Title: Srcap (Snf2-related CREBBP activator protein), Rattus norvegicus

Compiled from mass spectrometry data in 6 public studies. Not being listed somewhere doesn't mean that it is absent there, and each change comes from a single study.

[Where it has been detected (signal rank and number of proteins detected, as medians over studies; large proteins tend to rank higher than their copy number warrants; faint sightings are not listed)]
INS-1 cells: #1500 of 5000 (1 study)
R28 cells: #2300 of 4200 (1 study)
INS-1E cells: #4000 of 10000 (1 study)
heart primordium: #4000 of 7200 (1 study)
primitive heart tube: #4300 of 7100 (1 study)

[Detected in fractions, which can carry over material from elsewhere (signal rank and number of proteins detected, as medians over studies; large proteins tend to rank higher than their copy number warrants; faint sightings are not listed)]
INS-1E cells, membranes: #1800 of 9300 (1 study)
L6 myoblasts, membranes: #1700 of 6200 (1 study)

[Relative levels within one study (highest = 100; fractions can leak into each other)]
fractions of INS-1E cells: membranes 100, nucleus 40, whole 32, cytoplasm 8

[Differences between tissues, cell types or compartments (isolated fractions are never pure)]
Rattus norvegicus INS-1E cells; cytoplasm vs total lysate: 5.2× lower (n=3)
Rattus norvegicus INS-1E cells; membrane fraction vs total lysate: 2.6× higher (n=3)

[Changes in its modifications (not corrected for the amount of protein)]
S1789 phosphorylation (M0R750): kidney of Wistar rats; cyclosporine A (3 weeks) vs saline vehicle: 1.4× higher (n=4)